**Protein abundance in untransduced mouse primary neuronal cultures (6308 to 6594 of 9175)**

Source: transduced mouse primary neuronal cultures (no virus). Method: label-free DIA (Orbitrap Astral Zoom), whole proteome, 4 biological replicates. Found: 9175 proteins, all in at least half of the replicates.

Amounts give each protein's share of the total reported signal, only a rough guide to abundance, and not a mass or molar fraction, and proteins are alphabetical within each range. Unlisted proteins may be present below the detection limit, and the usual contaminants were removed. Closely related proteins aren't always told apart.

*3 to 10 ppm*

| Gene | Accession | Description |
| --- | --- | --- |
| Aatf | Q9JKX4 | Protein AATF |
| Abca1 | P41233 | Phospholipid-transporting ATPase ABCA1 |
| Abcd1 | P48410 | ATP-binding cassette sub-family D member 1 |
| Abcg1 | Q64343 | ATP-binding cassette sub-family G member 1 |
| Acot1 | O55137 | Acyl-coenzyme A thioesterase 1 |
| Adipor1 | Q91VH1 | Adiponectin receptor protein 1 |
| Airim | Q499E6 | AFG2-interacting ribosome maturation factor |
| Akr1b10 | Akr1b10 |  |
| Arhgef10l | A2AWP8 | Rho guanine nucleotide exchange factor 10-like protein |
| Arl6ip4 | Q9JM93 | ADP-ribosylation factor-like protein 6-interacting protein 4 |
| Atp11a | P98197 | Phospholipid-transporting ATPase IH |
| Atp11b | Q6DFW5 | Phospholipid-transporting ATPase IF |
| Atxn1l | P0C7T6 | Ataxin-1-like |
| B3galnt1 | Q920V1 | UDP-GalNAc:beta-1,3-N-acetylgalactosaminyltransferase 1 |
| B3gat1 | Q9CW73 | Galactosylgalactosylxylosylprotein 3-beta-glucuronosyltransferase 1 |
| B3gnt5 | Q8BGY6 | Lactosylceramide 1,3-N-acetyl-beta-D-glucosaminyltransferase |
| Bhlhe22 | Q8C6A8 | Class E basic helix-loop-helix protein 22 |
| Bod1l | E9Q6J5 | Biorientation of chromosomes in cell division protein 1-like 1 |
| Bok | O35425 | Bcl-2-related ovarian killer protein |
| Borcs6 | Q9D6W8 | BLOC-1-related complex subunit 6 |
| Brap | Q99MP8 | BRCA1-associated protein |
| Brms1l | Q3U1T3 | Breast cancer metastasis-suppressor 1-like protein |
| C2cd2 | E9Q3C1 | C2 domain-containing protein 2 |
| Cachd1 | Q6PDJ1 | VWFA and cache domain-containing protein 1 |
| Cand2 | Q6ZQ73 | Cullin-associated NEDD8-dissociated protein 2 |
| Capn1 | O35350 | Calpain-1 catalytic subunit |
| Cbx4 | O55187 | E3 SUMO-protein ligase CBX4 |
| Ccdc106 | Q3ULM0 | Coiled-coil domain-containing protein 106 |
| Ccdc43 | Q9CR29 | Coiled-coil domain-containing protein 43 |
| Ccn3 | Q64299 | CCN family member 3 |
| Cdc27 | A2A6Q5 | Cell division cycle protein 27 homolog |
| Cdc34 | Q8CFI2 | Ubiquitin-conjugating enzyme E2 R1 |
| Cdc40 | Q9DC48 | Pre-mRNA-processing factor 17 |
| Cdh6 | P97326 | Cadherin-6 |
| Cdk1 | P11440 | Cyclin-dependent kinase 1 |
| Cenpc | P49452 | Centromere protein C |
| Cfap300 | Q8CC70 | Cilia- and flagella-associated protein 300 |
| Chml | Q9QZD5 | Rab proteins geranylgeranyltransferase component A 2 |
| Clcn2 | Q9R0A1 | Chloride channel protein 2 |
| Clip4 | Q8CI96 | CAP-Gly domain-containing linker protein 4 |
| Cln3 | Q61124 | Battenin |
| Cmss1 | Q9CZT6 | Protein CMSS1 |
| Cntnap3 | Cntnap3 |  |
| Commd1 | Q8K4M5 | COMM domain-containing protein 1 |
| Coq3 | Q8BMS4 | Ubiquinone biosynthesis O-methyltransferase, mitochondrial |
| Coq5 | Q9CXI0 | 2-methoxy-6-polyprenyl-1,4-benzoquinol methylase, mitochondrial |
| Cox16 | Q9CR63 | Cytochrome c oxidase assembly protein COX16 homolog, mitochondrial |
| Cpped1 | Q8BFS6 | Serine/threonine-protein phosphatase CPPED1 |
| Cradd | O88843 | Death domain-containing protein CRADD |
| Csgalnact2 | Q8C1F4 | Chondroitin sulfate N-acetylgalactosaminyltransferase 2 |
| Csnk1g3 | Q8C4X2 | Casein kinase I isoform gamma-3 |
| Ctdspl2 | Q8BG15 | CTD small phosphatase-like protein 2 |
| Ctsz | Q9WUU7 | Cathepsin Z |
| Custos | Q3UY34 | Protein CUSTOS |
| Cwf19l1 | Q8CI33 | CWF19-like protein 1 |
| Dact3 | Q0PHV7 | Dapper homolog 3 |
| Dcbld2 | Q91ZV3 | Discoidin, CUB and LCCL domain-containing protein 2 |
| Dck | P43346 | Deoxycytidine kinase |
| Dcun1d5 | Q9CXV9 | DCN1-like protein 5 |
| Dennd11 | Q3UHG7 | DENN domain-containing protein 11 |
| Dennd6b | Q9D9V7 | Protein DENND6B |
| Dnajc24 | Q91ZF0 | DnaJ homolog subfamily C member 24 |
| Dph7 | Q9CYU6 | Diphthine methyltransferase |
| Drap1 | Q9D6N5 | Dr1-associated corepressor |
| Drosha | Q5HZJ0 | Ribonuclease 3 |
| Dtx4 | Q6PDK8 | E3 ubiquitin-protein ligase DTX4 |
| Dusp15 | Q8R4V2 | Dual specificity protein phosphatase 15 |
| Dynlt3 | P56387 | Dynein light chain Tctex-type 3 |
| Dyrk2 | Q5U4C9 | Dual specificity tyrosine-phosphorylation-regulated kinase 2 |
| Eed | Q921E6 | Polycomb protein EED |
| Ehmt1 | Q5DW34 | Histone-lysine N-methyltransferase EHMT1 |
| Eif1ad | Q3THJ3 | Probable RNA-binding protein EIF1AD |
| Eif2d | Q61211 | Eukaryotic translation initiation factor 2D |
| Eif2s3y | Q9Z0N2 | Eukaryotic translation initiation factor 2 subunit 3, Y-linked |
| Elovl2 | Q9JLJ4 | Very long chain fatty acid elongase 2 |
| Emg1 | O35130 | Ribosomal RNA small subunit methyltransferase NEP1 |
| Evi5 | P97366 | Ecotropic viral integration site 5 protein |
| Fam184b | Q0KK56 | Protein FAM184B |
| Fam185a | Q7TPD2 | Protein FAM185A |
| Fbxl4 | Q8BH70 | F-box/LRR-repeat protein 4 |
| Fbxl6 | Q9QXW0 | F-box/LRR-repeat protein 6 |
| Fbxo11 | Q7TPD1 | F-box only protein 11 |
| Fbxo4 | Q8CHQ0 | F-box only protein 4 |
| Fcho1 | Q8K285 | F-BAR domain only protein 1 |
| Fitm2 | P59266 | Acyl-coenzyme A diphosphatase FITM2 |
| Fosb | P13346 | Protein FosB |
| Fra10ac1 | Q8BP78 | Protein FRA10AC1 homolog |
| Fv1 | P70213 | Friend virus susceptibility protein 1 |
| Gemin2 | Q9CQQ4 | Gem-associated protein 2 |
| Glt1d1 | A4FUP9 | Glycosyltransferase 1 domain-containing protein 1 |
| Gmeb2 | P58929 | Glucocorticoid modulatory element-binding protein 2 |
| Gnptg | Q6S5C2 | N-acetylglucosamine-1-phosphotransferase subunit gamma |
| Gpn1 | Q8VCE2 | GPN-loop GTPase 1 |
| Grwd1 | Q810D6 | Glutamate-rich WD repeat-containing protein 1 |
| Gsdma | Q9EST1 | Gasdermin-A |
| Gstt1 | Q64471 | Glutathione S-transferase theta-1 |
| Gtpbp6 | Q3U6U5 | Putative GTP-binding protein 6 |
| Gusb | P12265 | Beta-glucuronidase |
| Hcn4 | O70507 | Potassium/sodium hyperpolarization-activated cyclic nucleotide-gated channel 4 |
| Hddc2 | Q3SXD3 | 5'-deoxynucleotidase HDDC2 |
| Ift52 | Q62559 | Intraflagellar transport protein 52 homolog |
| Ino80b | Q99PT3 | INO80 complex subunit B |
| Inpp5e | Q9JII1 | Phosphatidylinositol polyphosphate 5-phosphatase type IV |
| Ints9 | Q8K114 | Integrator complex subunit 9 |
| Jam3 | Q9D8B7 | Junctional adhesion molecule C |
| Kbtbd7 | Kbtbd7 |  |
| Kcnj6 | P48542 | G protein-activated inward rectifier potassium channel 2 |
| Kcnq3 | Q8K3F6 | Potassium voltage-gated channel subfamily KQT member 3 |
| Kctd10 | Q922M3 | BTB/POZ domain-containing adapter for CUL3-mediated RhoA degradation protein 3 |
| Kctd6 | Q8BNL5 | BTB/POZ domain-containing protein KCTD6 |
| Kctd8 | Q50H33 | BTB/POZ domain-containing protein KCTD8 |
| Lamp5 | Q9D387 | Lysosome-associated membrane glycoprotein 5 |
| Leng8 | Q8CBY3 | Leukocyte receptor cluster member 8 homolog |
| Lgals1 | P16045 | Galectin-1 |
| Lmln | Q8BMN4 | Leishmanolysin-like peptidase |
| Lpin2 | Q99PI5 | Phosphatidate phosphatase LPIN2 |
| Lrrc58 | Q3UGP9 | Leucine-rich repeat-containing protein 58 |
| Lrrfip2 | Q91WK0 | Leucine-rich repeat flightless-interacting protein 2 |
| Lrrn2 | Lrrn2 |  |
| Lrrtm2 | Q8BGA3 | Leucine-rich repeat transmembrane neuronal protein 2 |
| Luzp1 | Q8R4U7 | Leucine zipper protein 1 |
| Map3k10 | Q66L42 | Mitogen-activated protein kinase kinase kinase 10 |
| Mbtps2 | Q8CHX6 | Membrane-bound transcription factor site-2 protease |
| Mcee | Q9D1I5 | Methylmalonyl-CoA epimerase, mitochondrial |
| Mcrs1 | Q99L90 | Microspherule protein 1 |
| Megf8 | P60882 | Multiple epidermal growth factor-like domains protein 8 |
| Mex3d | Q3UE17 | RNA-binding protein MEX3D |
| Mfsd1 | Q9DC37 | Lysosomal dipeptide transporter MFSD1 |
| Mlh1 | Q9JK91 | DNA mismatch repair protein Mlh1 |
| Mob3a | Q8BSU7 | MOB kinase activator 3A |
| Morc3 | F7BJB9 | MORC family CW-type zinc finger protein 3 |
| Mphosph8 | Q3TYA6 | M-phase phosphoprotein 8 |
| Mrpl12 | Q9DB15 | Large ribosomal subunit protein bL12m |
| Mrpl55 | Q9CZ83 | Large ribosomal subunit protein mL55 |
| Mrps18c | Q8R2L5 | Small ribosomal subunit protein bS18m |
| Mrps28 | Q9CY16 | Small ribosomal subunit protein bS1m |
| Mtmr4 | Q91XS1 | Phosphatidylinositol-3,5-bisphosphate 3-phosphatase MTMR4 |
| Mtr | A6H5Y3 | Methionine synthase |
| Mtres1 | Q9CQF4 | Mitochondrial transcription rescue factor 1 |
| N6amt1 | N6amt1 |  |
| Ncoa7 | Q6DFV7 | Nuclear receptor coactivator 7 |
| Nek4 | Q9Z1J2 | Serine/threonine-protein kinase Nek4 |
| Neu1 | O35657 | Sialidase-1 |
| Nfyc | P70353 | Nuclear transcription factor Y subunit gamma |
| Nlgn1 | Q99K10 | Neuroligin-1 |
| Noc4l | Q8BHY2 | Nucleolar complex protein 4 homolog |
| Noct | O35710 | Nocturnin |
| Nol11 | Q8BJW5 | Nucleolar protein 11 |
| Nol4l | Q6DIB4 | Nucleolar protein 4-like |
| Nova1 | Q9JKN6 | RNA-binding protein Nova-1 |
| Nptx1 | Q62443 | Neuronal pentraxin-1 |
| Ntrk3 | Q6VNS1 | NT-3 growth factor receptor |
| Nvl | Q9DBY8 | Nuclear valosin-containing protein-like |
| Osbp2 | Q5QNQ6 | Oxysterol-binding protein 2 |
| Pars2 | Q8CFI5 | Probable proline--tRNA ligase, mitochondrial |
| Pbx3 | O35317 | Pre-B-cell leukemia transcription factor 3 |
| Pbxip1 | Q3TVI8 | Pre-B-cell leukemia transcription factor-interacting protein 1 |
| Pcdha12 | Pcdha12 |  |
| Pde4a | O89084 | 3',5'-cyclic-AMP phosphodiesterase 4A |
| Phrf1 | A6H619 | PHD and RING finger domain-containing protein 1 |
| Pign | Q9R1S3 | GPI ethanolamine phosphate transferase 1 |
| Pigq | Q9QYT7 | Phosphatidylinositol N-acetylglucosaminyltransferase subunit Q |
| Pla2g6 | P97819 | 85/88 kDa calcium-independent phospholipase A2 |
| Plekhf1 | Q3TB82 | Pleckstrin homology domain-containing family F member 1 |
| Pls1 | Q3V0K9 | Plastin-1 |
| Pnma3 | Q8JZW8 | Paraneoplastic antigen Ma3 homolog |
| Pnma8a | Q80VM8 | Paraneoplastic antigen-like protein 8A |
| Pnp | P23492 | Purine nucleoside phosphorylase |
| Poc5 | Q9DBS8 | Centrosomal protein POC5 |
| Polr3c | Q9D483 | DNA-directed RNA polymerase III subunit RPC3 |
| Ppcdc | Q8BZB2 | Phosphopantothenoylcysteine decarboxylase |
| Ppil2 | Q9D787 | RING-type E3 ubiquitin-protein ligase PPIL2 |
| Ppp1r16b | Q8VHQ3 | Protein phosphatase 1 regulatory inhibitor subunit 16B |
| Ppp1r3f | Q9JIG4 | Protein phosphatase 1 regulatory subunit 3F |
| Pptc7 | Q6NVE9 | Protein phosphatase PTC7 homolog |
| Prim1 | P20664 | DNA primase small subunit |
| Prkd1 | Q62101 | Serine/threonine-protein kinase D1 |
| Proc | P33587 | Vitamin K-dependent protein C |
| Ptbp3 | Q8BHD7 | Polypyrimidine tract-binding protein 3 |
| Rad50 | P70388 | DNA repair protein RAD50 |
| Rbm7 | Q9CQT2 | RNA-binding protein 7 |
| Rbp1 | Q00915 | Retinol-binding protein 1 |
| Retreg1 | Q8VE91 | Reticulophagy regulator 1 |
| Rfc4 | Q99J62 | Replication factor C subunit 4 |
| Rftn1 | Q6A0D4 | Raftlin |
| Rgs19 | Q9CX84 | Regulator of G-protein signaling 19 |
| Rgs20 | Q9QZB1 | Regulator of G-protein signaling 20 |
| Rhobtb2 | Q91V93 | Rho-related BTB domain-containing protein 2 |
| Rimbp2 | Q80U40 | RIMS-binding protein 2 |
| Rims3 | Q80U57 | Regulating synaptic membrane exocytosis protein 3 |
| Rnd2 | Q9QYM5 | Rho-related GTP-binding protein RhoN |
| Rnf187 | Q8BFX1 | E3 ubiquitin-protein ligase RNF187 |
| Rspry1 | Q8BVR6 | RING finger and SPRY domain-containing protein 1 |
| Rundc1 | Q0VDN7 | RUN domain-containing protein 1 |
| Rusc2 | Q80U22 | AP-4 complex accessory subunit RUSC2 |
| Rwdd2a | Q9D9S3 | RWD domain-containing protein 2A |
| Rxrb | P28704 | Retinoic acid receptor RXR-beta |
| Saal1 | Q9D2C2 | Protein SAAL1 |
| Samd4a | Q8CBY1 | Protein Smaug homolog 1 |
| Scaf1 | Q5U4C3 | Splicing factor, arginine/serine-rich 19 |
| Sel1l3 | Q80TS8 | Protein sel-1 homolog 3 |
| Sema3e | P70275 | Semaphorin-3E |
| Sema4c | Q64151 | Semaphorin-4C |
| Senp8 | Q9D2Z4 | Sentrin-specific protease 8 |
| Serinc3 | Q9QZI9 | Serine incorporator 3 |
| Serinc5 | Q8BHJ6 | Serine incorporator 5 |
| Sez6 | Q7TSK2 | Seizure protein 6 |
| Sf3b5 | Q923D4 | Splicing factor 3B subunit 5 |
| Sgsm3 | Q8VCZ6 | Small G protein signaling modulator 3 |
| Shb | Q6PD21 | SH2 domain-containing adapter protein B |
| Sil1 | Q9EPK6 | Nucleotide exchange factor SIL1 |
| Slc29a1 | Q9JIM1 | Equilibrative nucleoside transporter 1 |
| Slc30a5 | Q8R4H9 | Proton-coupled zinc antiporter SLC30A5 |
| Slc35b4 | Q8CIA5 | Nucleotide sugar transporter SLC35B4 |
| Slc35g2 | D3YVE8 | Solute carrier family 35 member G2 |
| Slc39a1 | Q9QZ03 | Zinc transporter ZIP1 |
| Slc44a1 | Q6X893 | Choline transporter-like protein 1 |
| Slc48a1 | Q9D8M3 | Heme transporter HRG1 |
| Slit3 | Q9WVB4 | Slit homolog 3 protein |
| Smc5 | Q8CG46 | Structural maintenance of chromosomes protein 5 |
| Smim18 | Smim18 |  |
| Snx8 | Q8CFD4 | Sorting nexin-8 |
| Sox1 | P53783 | Transcription factor SOX-1 |
| Sp3 | O70494 | Transcription factor Sp3 |
| Srsf9 | Q9D0B0 | Serine/arginine-rich splicing factor 9 |
| Ssbp3 | Q9D032 | Single-stranded DNA-binding protein 3 |
| St3gal2 | Q11204 | CMP-N-acetylneuraminate-beta-galactosamide-alpha-2,3-sialyltransferase 2 |
| St6gal2 | Q76K27 | Beta-galactoside alpha-2,6-sialyltransferase 2 |
| Stard4 | Q99JV5 | StAR-related lipid transfer protein 4 |
| Stx8 | O88983 | Syntaxin-8 |
| Svil | Q8K4L3 | Supervillin |
| Syap1 | Q9D5V6 | Synapse-associated protein 1 |
| Tbc1d14 | Q8CGA2 | TBC1 domain family member 14 |
| TCAIM | Q66JZ4 | T-cell activation inhibitor, mitochondrial |
| Tent4b | Q68ED3 | Terminal nucleotidyltransferase 4B |
| Timm13 | P62075 | Mitochondrial import inner membrane translocase subunit Tim13 |
| Tlcd4 | Q8CGF5 | TLC domain-containing protein 4 |
| Tlk2 | O55047 | Serine/threonine-protein kinase tousled-like 2 |
| Tmed1 | Q3V009 | Transmembrane emp24 domain-containing protein 1 |
| Tmem104 | Q3TB48 | Transmembrane protein 104 |
| Tmem120b | Q3TA38 | Transmembrane protein 120B |
| Tmem132e | Q6IEE6 | Transmembrane protein 132E |
| Tmem177 | Q8BPE4 | Transmembrane protein 177 |
| Tmem200a | Q8C817 | Transmembrane protein 200A |
| Tmem231 | Q3U284 | Transmembrane protein 231 |
| Tmem259 | Q8CIV2 | Membralin |
| Tmem267 | Q8VDR5 | Transmembrane protein 267 |
| Tmem50a | Q9CXL1 | Transmembrane protein 50A |
| Tmem62 | Q8BXJ9 | Transmembrane protein 62 |
| Tmem8b | B1AWJ5 | Transmembrane protein 8B |
| Tnfrsf21 | Q9EPU5 | Tumor necrosis factor receptor superfamily member 21 |
| Tnrc6a | Q3UHK8 | Trinucleotide repeat-containing gene 6A protein |
| Trabd | Q99JY4 | TraB domain-containing protein |
| Tram1l1 | Q8QZR0 | Translocating chain-associated membrane protein 1-like 1 |
| Trim27 | Q62158 | Zinc finger protein RFP |
| Trit1 | Q80UN9 | tRNA dimethylallyltransferase |
| Tro | Tro |  |
| Tspoap1 | Q7TNF8 | Peripheral-type benzodiazepine receptor-associated protein 1 |
| Ttc33 | Q9D6K7 | Tetratricopeptide repeat protein 33 |
| Ttc39b | Q8BYY4 | Tetratricopeptide repeat protein 39B |
| Ttll7 | A4Q9F0 | Tubulin polyglutamylase TTLL7 |
| Ube2r2 | Q6ZWZ2 | Ubiquitin-conjugating enzyme E2 R2 |
| Unkl | Q5FWH2 | Putative E3 ubiquitin-protein ligase UNKL |
| Urm1 | Q9D2P4 | Ubiquitin-related modifier 1 |
| Usp13 | Q5BKP2 | Ubiquitin carboxyl-terminal hydrolase 13 |
| Usp25 | P57080 | Ubiquitin carboxyl-terminal hydrolase 25 |
| Wdfy1 | E9Q4P1 | WD repeat and FYVE domain-containing protein 1 |
| Wdr3 | Q8BHB4 | WD repeat-containing protein 3 |
| Xkr6 | E9Q6C8 | XK-related protein 6 |
| Ypel5 | P62700 | Protein yippee-like 5 |
| Yrdc | Q3U5F4 | Threonylcarbamoyl-AMP synthase |
| Zbtb11 | G5E8B9 | Zinc finger and BTB domain-containing protein 11 |
| Zc3h13 | E9Q784 | Zinc finger CCCH domain-containing protein 13 |
| Zcrb1 | Q9CZ96 | Zinc finger CCHC-type and RNA-binding motif-containing protein 1 |
| Zdbf2 | Q5SS00 | DBF4-type zinc finger-containing protein 2 homolog |
| Zdhhc4 | Q9D6H5 | Palmitoyltransferase ZDHHC4 |
| Zfp37 | P17141 | Zinc finger protein 37 |
| Zfp871 | Zfp871 |  |
| Zfp91 | Q62511 | E3 ubiquitin-protein ligase ZFP91 |
| Zfyve16 | Q80U44 | Zinc finger FYVE domain-containing protein 16 |
| Zmiz2 | Q8CIE2 | Zinc finger MIZ domain-containing protein 2 |
| Znf280c | Q6P3Y5 | Zinc finger protein 280C |
| Znf281 | Q99LI5 | Zinc finger protein 281 |
| Znf318 | Q99PP2 | Zinc finger protein 318 |
| Znf532 | Q6NXK2 | Zinc finger protein 532 |
| Znf618 | Q80YY7 | Zinc finger protein 618 |
| Znf706 | Q9D115 | Zinc finger protein 706 |